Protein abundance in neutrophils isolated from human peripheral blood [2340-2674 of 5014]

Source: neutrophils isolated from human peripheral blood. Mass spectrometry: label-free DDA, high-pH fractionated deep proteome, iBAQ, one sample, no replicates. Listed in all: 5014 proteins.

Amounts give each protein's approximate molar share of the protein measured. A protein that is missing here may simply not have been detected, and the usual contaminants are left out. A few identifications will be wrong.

2340. FAM162A (Protein FAM162A)  9.4 ppm
2341. THOC6 (THO complex subunit 6)  9.4 ppm
2342. LGALS3BP (Galectin-3-binding protein)  9.4 ppm
2343. KNG1 (Kininogen-1)  9.4 ppm
2344. CLN3 (Battenin)  9.4 ppm
2345. NUP133 (Nuclear pore complex protein Nup133)  9.4 ppm
2346. PYM1 (Partner of Y14 and mago)  9.3 ppm
2347. ARHGEF18 (Rho guanine nucleotide exchange factor 18)  9.3 ppm
2348. MTDH (Protein LYRIC)  9.3 ppm
2349. EXOC3 (Exocyst complex component 3)  9.3 ppm
2350. EPDR1 (Mammalian ependymin-related protein 1)  9.3 ppm
2351. NDUFS2 (NADH dehydrogenase [ubiquinone] iron-sulfur protein 2, mitochondrial)  9.3 ppm
2352. MOB2 (MOB kinase activator 2)  9.3 ppm
2353. ZNF22 (Zinc finger protein 22)  9.3 ppm
2354. CUTA (Protein CutA)  9.2 ppm
2355. ATXN3 (Ataxin-3)  9.2 ppm
2356. TMEM11 (Transmembrane protein 11, mitochondrial)  9.2 ppm
2357. AMDHD2 (N-acetylglucosamine-6-phosphate deacetylase)  9.2 ppm
2358. NUDC (Nuclear migration protein nudC)  9.2 ppm
2359. GLRX5 (Glutaredoxin-related protein 5, mitochondrial)  9.2 ppm
2360. NAPG (Gamma-soluble NSF attachment protein)  9.2 ppm
2361. IMPACT (Protein IMPACT)  9.1 ppm
2362. IFT27 (Intraflagellar transport protein 27 homolog)  9.1 ppm
2363. PCBD2 (Pterin-4-alpha-carbinolamine dehydratase 2)  9.1 ppm
2364. COPS3 (COP9 signalosome complex subunit 3)  9 ppm
2365. KIAA0930 (Uncharacterized protein KIAA0930)  9 ppm
2366. MPP1 (55 kDa erythrocyte membrane protein)  9 ppm
2367. RAB13 (Ras-related protein Rab-13)  9 ppm
2368. IFIT1 (Antiviral innate immune response effector IFIT1)  9 ppm
2369. MYO5A (Unconventional myosin-Va)  9 ppm
2370. TFCP2 (Alpha-globin transcription factor CP2)  9 ppm
2371. PRKAR2B (cAMP-dependent protein kinase type II-beta regulatory subunit)  9 ppm
2372. TYK2 (Non-receptor tyrosine-protein kinase TYK2)  9 ppm
2373. CD93 (Complement component C1q receptor)  8.9 ppm
2374. SLC66A2 (Solute carrier family 66 member 2)  8.9 ppm
2375. OSBPL11 (Oxysterol-binding protein-related protein 11)  8.9 ppm
2376. GSTM4 (Glutathione S-transferase Mu 4)  8.9 ppm
2377. BABAM1 (BRISC and BRCA1-A complex member 1)  8.9 ppm
2378. PTEN (Phosphatidylinositol 3,4,5-trisphosphate 3-phosphatase and dual-specificity protein phosphatase PTEN)  8.9 ppm
2379. DGAT1 (Diacylglycerol O-acyltransferase 1)  8.9 ppm
2380. ARHGAP17 (Rho GTPase-activating protein 17)  8.9 ppm
2381. SQSTM1 (Sequestosome-1)  8.9 ppm
2382. STXBP5 (Syntaxin-binding protein 5)  8.9 ppm
2383. RMC1 (Regulator of MON1-CCZ1 complex)  8.8 ppm
2384. EVI2B (Protein EVI2B)  8.8 ppm
2385. NEDD4 (E3 ubiquitin-protein ligase NEDD4)  8.8 ppm
2386. TMEM164 (Transmembrane protein 164)  8.8 ppm
2387. LUC7L3 (Luc7-like protein 3)  8.7 ppm
2388. FXN (Frataxin, mitochondrial)  8.7 ppm
2389. NDRG3 (Protein NDRG3)  8.7 ppm
2390. TAP2 (Antigen peptide transporter 2)  8.6 ppm
2391. SNX11 (Sorting nexin-11)  8.6 ppm
2392. TERF2IP (Telomeric repeat-binding factor 2-interacting protein 1)  8.6 ppm
2393. PUDP (Pseudouridine-5'-phosphatase)  8.6 ppm
2394. NUMB (Protein numb homolog)  8.6 ppm
2395. RTCA (RNA 3'-terminal phosphate cyclase)  8.6 ppm
2396. PECR (Peroxisomal trans-2-enoyl-CoA reductase)  8.6 ppm
2397. MTA2 (Metastasis-associated protein MTA2)  8.6 ppm
2398. LRPAP1 (Alpha-2-macroglobulin receptor-associated protein)  8.5 ppm
2399. PTPRO (Receptor-type tyrosine-protein phosphatase O)  8.5 ppm
2400. TAP1 (Antigen peptide transporter 1)  8.5 ppm
2401. RFC5 (Replication factor C subunit 5)  8.5 ppm
2402. SRP68 (Signal recognition particle subunit SRP68)  8.5 ppm
2403. SIRT2 (NAD-dependent protein deacetylase sirtuin-2)  8.5 ppm
2404. ELOVL5 (Very long chain fatty acid elongase 5)  8.5 ppm
2405. CNBP (CCHC-type zinc finger nucleic acid binding protein)  8.5 ppm
2406. IGLV6-57 (Immunoglobulin lambda variable 6-57)  8.5 ppm
2407. IDI1 (Isopentenyl-diphosphate Delta-isomerase 1)  8.5 ppm
2408. FKBP4 (Peptidyl-prolyl cis-trans isomerase FKBP4)  8.5 ppm
2409. CIAPIN1 (Anamorsin)  8.4 ppm
2410. DCTPP1 (dCTP pyrophosphatase 1)  8.4 ppm
2411. LACTB (Serine beta-lactamase-like protein LACTB, mitochondrial)  8.4 ppm
2412. COPS7A (COP9 signalosome complex subunit 7a)  8.4 ppm
2413. SRPRA (Signal recognition particle receptor subunit alpha)  8.4 ppm
2414. CDK11A/CDK11B (Cyclin-dependent kinase 11A)  8.4 ppm
2415. AKT1 (RAC-alpha serine/threonine-protein kinase)  8.4 ppm
2416. NXF1 (Nuclear RNA export factor 1)  8.4 ppm
2417. ZNF787 (Zinc finger protein 787)  8.4 ppm
2418. CIAO1 (Probable cytosolic iron-sulfur protein assembly protein CIAO1)  8.4 ppm
2419. SEPHS2 (Selenide, water dikinase 2)  8.3 ppm
2420. CSTF2 (Cleavage stimulation factor subunit 2)  8.3 ppm
2421. MVK (Mevalonate kinase)  8.3 ppm
2422. SLC25A1 (Tricarboxylate transport protein, mitochondrial)  8.3 ppm
2423. IPO7 (Importin-7)  8.3 ppm
2424. PIGT (GPI-anchor transamidase component PIGT)  8.3 ppm
2425. FHIT (Bis(5'-adenosyl)-triphosphatase)  8.3 ppm
2426. GALM (Galactose mutarotase)  8.3 ppm
2427. SCAMP2 (Secretory carrier-associated membrane protein 2)  8.3 ppm
2428. MAPK9 (Mitogen-activated protein kinase 9)  8.3 ppm
2429. CHD4 (Chromodomain-helicase-DNA-binding protein 4)  8.3 ppm
2430. UBE2F (NEDD8-conjugating enzyme UBE2F)  8.3 ppm
2431. LCMT1 (Leucine carboxyl methyltransferase 1)  8.3 ppm
2432. AHSP (Alpha-hemoglobin-stabilizing protein)  8.3 ppm
2433. ERAP1 (Endoplasmic reticulum aminopeptidase 1)  8.2 ppm
2434. PRMT5 (Protein arginine N-methyltransferase 5)  8.2 ppm
2435. BMX (Cytoplasmic tyrosine-protein kinase BMX)  8.2 ppm
2436. CCT6B (T-complex protein 1 subunit zeta-2)  8.2 ppm
2437. GTF2B (Transcription initiation factor IIB)  8.2 ppm
2438. CCM2 (Cerebral cavernous malformations 2 protein)  8.1 ppm
2439. RPL31 (Large ribosomal subunit protein eL31)  8.1 ppm
2440. ATP2B4 (Plasma membrane calcium-transporting ATPase 4)  8.1 ppm
2441. RGS18 (Regulator of G-protein signaling 18)  8.1 ppm
2442. ACSL3 (Fatty acid CoA ligase Acsl3)  8.1 ppm
2443. HIBADH (3-hydroxyisobutyrate dehydrogenase, mitochondrial)  8.1 ppm
2444. EXOSC7 (Exosome complex component RRP42)  8.1 ppm
2445. NFE2 (Transcription factor NF-E2 45 kDa subunit)  8.1 ppm
2446. MAP2K7 (Dual specificity mitogen-activated protein kinase kinase 7)  8.1 ppm
2447. G3BP2 (Ras GTPase-activating protein-binding protein 2)  8.1 ppm
2448. NFYC (Nuclear transcription factor Y subunit gamma)  8.1 ppm
2449. ATAD3A (ATPase family AAA domain-containing protein 3A)  8.1 ppm
2450. NAA10 (N-alpha-acetyltransferase 10)  8.1 ppm
2451. CFD (Complement factor D)  8.1 ppm
2452. SERINC1 (Serine incorporator 1)  8.1 ppm
2453. RPL13A/RPL13AP3 (Large ribosomal subunit protein uL13)  8.1 ppm
2454. AP4S1 (AP-4 complex subunit sigma-1)  8.1 ppm
2455. APOD (Apolipoprotein D)  8.1 ppm
2456. CD48 (CD48 antigen)  8 ppm
2457. CHMP6 (Charged multivesicular body protein 6)  8 ppm
2458. EXOC1 (Exocyst complex component 1)  8 ppm
2459. PNKP (Bifunctional polynucleotide phosphatase/kinase)  8 ppm
2460. STK38L (Serine/threonine-protein kinase 38-like)  8 ppm
2461. UBE3C (Ubiquitin-protein ligase E3C)  8 ppm
2462. SMARCA2 (SWI/SNF-related matrix-associated actin-dependent regulator of chromatin subfamily A member 2)  8 ppm
2463. SZRD1 (SUZ RNA-binding domain-containing)  8 ppm
2464. EML3 (Echinoderm microtubule-associated protein-like 3)  8 ppm
2465. WDR5 (WD repeat-containing protein 5)  8 ppm
2466. STX8 (Syntaxin-8)  8 ppm
2467. UBXN4 (UBX domain-containing protein 4)  7.9 ppm
2468. DUSP3 (Dual specificity protein phosphatase 3)  7.9 ppm
2469. ZC3HAV1 (Zinc finger CCCH-type antiviral protein 1)  7.9 ppm
2470. NDUFB5 (NADH dehydrogenase [ubiquinone] 1 beta subcomplex subunit 5, mitochondrial)  7.9 ppm
2471. PPM1G (Protein phosphatase 1G)  7.9 ppm
2472. PGRMC1 (Membrane-associated progesterone receptor component 1)  7.9 ppm
2473. LANCL2 (LanC-like protein 2)  7.9 ppm
2474. EXOSC4 (Exosome complex component RRP41)  7.9 ppm
2475. ANKRD22 (Ankyrin repeat domain-containing protein 22)  7.8 ppm
2476. SIN3A (Paired amphipathic helix protein Sin3a)  7.8 ppm
2477. NFKBIB (NF-kappa-B inhibitor beta)  7.8 ppm
2478. APOB (Apolipoprotein B-100)  7.8 ppm
2479. APOH (Beta-2-glycoprotein 1)  7.8 ppm
2480. SHPK (Sedoheptulokinase)  7.7 ppm
2481. SBDS (Ribosome maturation protein SBDS)  7.7 ppm
2482. RNF20 (E3 ubiquitin-protein ligase BRE1A)  7.7 ppm
2483. DNAJB2 (DnaJ homolog subfamily B member 2)  7.7 ppm
2484. LIG3 (DNA ligase 3)  7.7 ppm
2485. GALC (Galactocerebrosidase)  7.7 ppm
2486. TRAPPC8 (Trafficking protein particle complex subunit 8)  7.7 ppm
2487. OSBPL9 (Oxysterol-binding protein-related protein 9)  7.7 ppm
2488. STAMBP (STAM-binding protein)  7.7 ppm
2489. SHMT2 (Serine hydroxymethyltransferase, mitochondrial)  7.7 ppm
2490. TBC1D1 (TBC1 domain family member 1)  7.7 ppm
2491. BZW2 (eIF5-mimic protein 1)  7.7 ppm
2492. RNF13 (E3 ubiquitin-protein ligase RNF13)  7.7 ppm
2493. CSF3R (Granulocyte colony-stimulating factor receptor)  7.7 ppm
2494. EXOC6 (Exocyst complex component 6)  7.6 ppm
2495. CTPS2 (CTP synthase 2)  7.6 ppm
2496. ELOVL1 (Very long chain fatty acid elongase 1)  7.6 ppm
2497. TBC1D2B (TBC1 domain family member 2B)  7.6 ppm
2498. MAP7D1 (MAP7 domain-containing protein 1)  7.6 ppm
2499. NUP35 (Nucleoporin NUP35)  7.6 ppm
2500. ERMP1 (Endoplasmic reticulum metallopeptidase 1)  7.6 ppm
2501. USP47 (Ubiquitin carboxyl-terminal hydrolase 47)  7.6 ppm
2502. HNRNPDL (Heterogeneous nuclear ribonucleoprotein D-like)  7.6 ppm
2503. NDE1 (Nuclear distribution protein nudE homolog 1)  7.6 ppm
2504. CD55 (Complement decay-accelerating factor)  7.5 ppm
2505. IFNGR1 (Interferon gamma receptor 1)  7.5 ppm
2506. E9PSI1 (Transmembrane 9 superfamily member)  7.5 ppm
2507. RALGAPB (Ral GTPase-activating protein subunit beta)  7.5 ppm
2508. MTMR3 (Phosphatidylinositol-3,5-bisphosphate 3-phosphatase MTMR3)  7.5 ppm
2509. ARRDC1 (Arrestin domain-containing protein 1)  7.5 ppm
2510. MIA3 (Transport and Golgi organization protein 1 homolog)  7.5 ppm
2511. GID8 (Glucose-induced degradation protein 8 homolog)  7.5 ppm
2512. HOMER3 (Homer protein homolog 3)  7.5 ppm
2513. CYLD (Ubiquitin carboxyl-terminal hydrolase CYLD)  7.5 ppm
2514. SEC62 (Translocation protein SEC62)  7.5 ppm
2515. TFG (Protein TFG)  7.4 ppm
2516. UNC119 (Protein unc-119 homolog A)  7.4 ppm
2517. DOP1B (Protein DOP1B)  7.4 ppm
2518. EMC8 (ER membrane protein complex subunit 8)  7.4 ppm
2519. EXOSC6 (Exosome complex component MTR3)  7.4 ppm
2520. CYB5R4 (Cytochrome b5 reductase 4)  7.4 ppm
2521. ARFGEF1 (Brefeldin A-inhibited guanine nucleotide-exchange protein 1)  7.4 ppm
2522. HTRA2 (Serine protease HTRA2, mitochondrial)  7.4 ppm
2523. TRAF3IP3 (TRAF3-interacting JNK-activating modulator)  7.4 ppm
2524. CPSF3 (Cleavage and polyadenylation specificity factor subunit 3)  7.4 ppm
2525. FLNC (Filamin-C)  7.4 ppm
2526. OVCA2 (Esterase OVCA2)  7.4 ppm
2527. TRAPPC12 (Trafficking protein particle complex subunit 12)  7.4 ppm
2528. COPS7B (COP9 signalosome complex subunit 7b)  7.4 ppm
2529. KIF2A (Kinesin-like protein KIF2A)  7.3 ppm
2530. CAMK1D (Calcium/calmodulin-dependent protein kinase type 1D)  7.3 ppm
2531. MGST3 (Glutathione S-transferase 3, mitochondrial)  7.3 ppm
2532. FAM177A1 (Protein FAM177A1)  7.3 ppm
2533. EIF4EBP2 (Eukaryotic translation initiation factor 4E-binding protein 2)  7.3 ppm
2534. RBKS (Ribokinase)  7.3 ppm
2535. WDR44 (WD repeat-containing protein 44)  7.3 ppm
2536. SAFB (Scaffold attachment factor B1)  7.3 ppm
2537. RIGI (Antiviral innate immune response receptor RIG-I)  7.3 ppm
2538. CDC5L (Cell division cycle 5-like protein)  7.3 ppm
2539. YY1 (Transcriptional repressor protein YY1)  7.3 ppm
2540. COL1A2 (Collagen alpha-2(I) chain)  7.3 ppm
2541. CEMIP2 (Cell surface hyaluronidase CEMIP2)  7.3 ppm
2542. STAM (Signal transducing adapter molecule 1)  7.3 ppm
2543. GET4 (Golgi to ER traffic protein 4 homolog)  7.3 ppm
2544. CEBPE (CCAAT/enhancer-binding protein epsilon)  7.2 ppm
2545. PRSS57 (Serine protease 57)  7.2 ppm
2546. SMDT1 (Essential MCU regulator, mitochondrial)  7.2 ppm
2547. REPS1 (RalBP1-associated Eps domain-containing protein 1)  7.2 ppm
2548. NUP205 (Nuclear pore complex protein Nup205)  7.2 ppm
2549. CCNDBP1 (Cyclin-D1-binding protein 1)  7.2 ppm
2550. ACOT1/ACOT2 (Acyl-coenzyme A thioesterase 1)  7.2 ppm
2551. NFU1 (NFU1 iron-sulfur cluster scaffold homolog, mitochondrial)  7.1 ppm
2552. SCYL2 (SCY1-like protein 2)  7.1 ppm
2553. HDLBP (Vigilin)  7.1 ppm
2554. ERI3 (ERI1 exoribonuclease 3)  7.1 ppm
2555. VMP1 (Vacuole membrane protein 1)  7.1 ppm
2556. RBCK1 (RanBP-type and C3HC4-type zinc finger-containing protein 1)  7.1 ppm
2557. CSDE1 (Cold shock domain-containing protein E1)  7.1 ppm
2558. NUP98 (Nuclear pore complex protein Nup98-Nup96)  7.1 ppm
2559. GPD1L (Glycerol-3-phosphate dehydrogenase 1-like protein)  7.1 ppm
2560. PLCL2 (Inactive phospholipase C-like protein 2)  7.1 ppm
2561. PDAP1 (28 kDa heat- and acid-stable phosphoprotein)  7.1 ppm
2562. UBE2R2 (Ubiquitin-conjugating enzyme E2 R2)  7 ppm
2563. PFAS (Phosphoribosylformylglycinamidine synthase)  7 ppm
2564. LYPLAL1 (Lysophospholipase-like protein 1)  7 ppm
2565. METAP1 (Methionine aminopeptidase 1)  7 ppm
2566. SCLY (Selenocysteine lyase)  7 ppm
2567. ECPAS (Proteasome adapter and scaffold protein ECM29)  7 ppm
2568. XRN2 (5'-3' exoribonuclease 2)  7 ppm
2569. PPP3CB (Serine/threonine-protein phosphatase 2B catalytic subunit beta isoform)  7 ppm
2570. CHUK (Inhibitor of nuclear factor kappa-B kinase subunit alpha)  6.9 ppm
2571. RANBP3 (Ran-binding protein 3)  6.9 ppm
2572. MARK3 (MAP/microtubule affinity-regulating kinase 3)  6.9 ppm
2573. IQSEC1 (IQ motif and SEC7 domain-containing protein 1)  6.9 ppm
2574. SRA1 (Steroid receptor RNA activator 1)  6.9 ppm
2575. SRGAP2 (SLIT-ROBO Rho GTPase-activating protein 2)  6.9 ppm
2576. LMNA (Prelamin-A/C)  6.9 ppm
2577. ACOT9 (Acyl-coenzyme A thioesterase 9, mitochondrial)  6.9 ppm
2578. PTPN23 (Tyrosine-protein phosphatase non-receptor type 23)  6.9 ppm
2579. TM6SF1 (Transmembrane 6 superfamily member 1)  6.9 ppm
2580. HCAR2/HCAR3 (Hydroxycarboxylic acid receptor 2)  6.9 ppm
2581. SEC23IP (SEC23-interacting protein)  6.9 ppm
2582. TMEM128 (Transmembrane protein 128)  6.9 ppm
2583. ILKAP (Integrin-linked kinase-associated serine/threonine phosphatase 2C)  6.8 ppm
2584. DDX23 (Probable ATP-dependent RNA helicase DDX23)  6.8 ppm
2585. GRPEL1 (GrpE protein homolog 1, mitochondrial)  6.8 ppm
2586. GSK3A (Glycogen synthase kinase-3 alpha)  6.8 ppm
2587. TIMM9 (Mitochondrial import inner membrane translocase subunit Tim9)  6.8 ppm
2588. RALGAPA2 (Ral GTPase-activating protein subunit alpha-2)  6.8 ppm
2589. ASMTL (Probable bifunctional dTTP/UTP pyrophosphatase/methyltransferase protein)  6.8 ppm
2590. HLA-F (HLA class I histocompatibility antigen, alpha chain F)  6.8 ppm
2591. PBXIP1 (Pre-B-cell leukemia transcription factor-interacting protein 1)  6.8 ppm
2592. ACSS2 (Acetyl-coenzyme A synthetase, cytoplasmic)  6.8 ppm
2593. TIMM8A (Mitochondrial import inner membrane translocase subunit Tim8 A)  6.8 ppm
2594. PLG (Plasminogen)  6.7 ppm
2595. SIGLEC9 (Sialic acid-binding Ig-like lectin 9)  6.7 ppm
2596. IPO9 (Importin-9)  6.7 ppm
2597. PILRA (Paired immunoglobulin-like type 2 receptor alpha)  6.7 ppm
2598. GPCPD1 (Glycerophosphocholine phosphodiesterase GPCPD1)  6.7 ppm
2599. CCDC25 (Coiled-coil domain-containing protein 25)  6.7 ppm
2600. RIF1 (Telomere-associated protein RIF1)  6.7 ppm
2601. COX20 (Cytochrome c oxidase assembly protein COX20, mitochondrial)  6.7 ppm
2602. OPLAH (5-oxoprolinase)  6.7 ppm
2603. OXCT1 (Succinyl-CoA:3-ketoacid coenzyme A transferase 1, mitochondrial)  6.7 ppm
2604. DPYD (Dihydropyrimidine dehydrogenase [NADP(+)])  6.7 ppm
2605. KPNA3 (Importin subunit alpha-4)  6.7 ppm
2606. SAMM50 (Sorting and assembly machinery component 50 homolog)  6.7 ppm
2607. NBR1 (Next to BRCA1 gene 1 protein)  6.7 ppm
2608. MAVS (Mitochondrial antiviral-signaling protein)  6.7 ppm
2609. NUDT4/NUDT11/NUDT10 (Diphosphoinositol polyphosphate phosphohydrolase 2)  6.6 ppm
2610. RASSF3 (Ras association domain-containing protein 3)  6.6 ppm
2611. LPCAT3 (Lysophospholipid acyltransferase 5)  6.6 ppm
2612. CAPN7 (Calpain-7)  6.6 ppm
2613. CMAS (N-acylneuraminate cytidylyltransferase)  6.6 ppm
2614. PGM2L1 (Glucose 1,6-bisphosphate synthase)  6.6 ppm
2615. RPL21 (Large ribosomal subunit protein eL21)  6.6 ppm
2616. STOML2 (Stomatin-like protein 2, mitochondrial)  6.6 ppm
2617. PRKRA (Interferon-inducible double-stranded RNA-dependent protein kinase activator A)  6.5 ppm
2618. FRG1 (Protein FRG1)  6.5 ppm
2619. PIGK (GPI-anchor transamidase)  6.5 ppm
2620. NUDT19 (Acyl-coenzyme A diphosphatase NUDT19)  6.5 ppm
2621. SRSF5 (Serine/arginine-rich splicing factor 5)  6.5 ppm
2622. ARFGAP2 (ADP-ribosylation factor GTPase-activating protein 2)  6.5 ppm
2623. FOXO3 (Forkhead box protein O3)  6.5 ppm
2624. MROH1 (Maestro heat-like repeat-containing protein family member 1)  6.5 ppm
2625. CDKN1B (Cyclin-dependent kinase inhibitor 1B)  6.5 ppm
2626. RNF126 (E3 ubiquitin-protein ligase RNF126)  6.5 ppm
2627. PLEKHA2 (Pleckstrin homology domain-containing family A member 2)  6.5 ppm
2628. ADAP1 (Arf-GAP with dual PH domain-containing protein 1)  6.5 ppm
2629. MON1B (Vacuolar fusion protein MON1 homolog B)  6.5 ppm
2630. NHSL2 (NHS-like protein 2)  6.5 ppm
2631. SUPT16H (FACT complex subunit SPT16)  6.4 ppm
2632. EMD (Emerin)  6.4 ppm
2633. TRAPPC11 (Trafficking protein particle complex subunit 11)  6.4 ppm
2634. HDHD3 (Haloacid dehalogenase-like hydrolase domain-containing protein 3)  6.4 ppm
2635. SUPT5H (Transcription elongation factor SPT5)  6.4 ppm
2636. NUP214 (Nuclear pore complex protein Nup214)  6.4 ppm
2637. AOC1 (Diamine oxidase [copper-containing])  6.4 ppm
2638. FUS (RNA-binding protein FUS)  6.4 ppm
2639. ACAD8 (Isobutyryl-CoA dehydrogenase, mitochondrial)  6.4 ppm
2640. CD68 (Macrosialin)  6.4 ppm
2641. SRPK2 (SRSF protein kinase 2)  6.4 ppm
2642. RHOT1 (Mitochondrial Rho GTPase 1)  6.4 ppm
2643. CAMK1 (Calcium/calmodulin-dependent protein kinase type 1)  6.4 ppm
2644. DOK1 (Docking protein 1)  6.4 ppm
2645. SVIL (Supervillin)  6.3 ppm
2646. MBD2 (Methyl-CpG-binding domain protein 2)  6.3 ppm
2647. PRPF38A (Pre-mRNA-splicing factor 38A)  6.3 ppm
2648. AKT2 (RAC-beta serine/threonine-protein kinase)  6.3 ppm
2649. PRNP (Major prion protein)  6.3 ppm
2650. CYB5A (Cytochrome b5)  6.3 ppm
2651. EIF4G1 (Eukaryotic translation initiation factor 4 gamma 1)  6.3 ppm
2652. NEFL (Neurofilament light polypeptide)  6.3 ppm
2653. SMU1 (WD40 repeat-containing protein SMU1)  6.3 ppm
2654. CHCHD4 (Mitochondrial intermembrane space import and assembly protein 40)  6.3 ppm
2655. NASP (Nuclear autoantigenic sperm protein)  6.3 ppm
2656. C11orf98 (Uncharacterized protein C11orf98)  6.2 ppm
2657. CUL1 (Cullin-1)  6.2 ppm
2658. IGLV3-21 (Immunoglobulin lambda variable 3-21)  6.2 ppm
2659. SRP72 (Signal recognition particle subunit SRP72)  6.2 ppm
2660. TRIM32 (E3 ubiquitin-protein ligase TRIM32)  6.2 ppm
2661. MED28 (Mediator of RNA polymerase II transcription subunit 28)  6.2 ppm
2662. TPD52 (Tumor protein D52)  6.2 ppm
2663. GATAD2A (Transcriptional repressor p66-alpha)  6.2 ppm
2664. ETFDH (Electron transfer flavoprotein-ubiquinone oxidoreductase, mitochondrial)  6.2 ppm
2665. FNTB (Protein farnesyltransferase subunit beta)  6.2 ppm
2666. SLC12A9 (Solute carrier family 12 member 9)  6.2 ppm
2667. AGTPBP1 (Cytosolic carboxypeptidase 1)  6.2 ppm
2668. SKIC2 (Superkiller complex protein 2)  6.2 ppm
2669. RPS6KB1 (Ribosomal protein S6 kinase beta-1)  6.2 ppm
2670. USP24 (Ubiquitin carboxyl-terminal hydrolase 24)  6.2 ppm
2671. TRAFD1 (TRAF-type zinc finger domain-containing protein 1)  6.2 ppm
2672. NSDHL (Sterol-4-alpha-carboxylate 3-dehydrogenase, decarboxylating)  6.2 ppm
2673. EIF5B (Eukaryotic translation initiation factor 5B)  6.2 ppm
2674. FFAR2 (Free fatty acid receptor 2)  6.1 ppm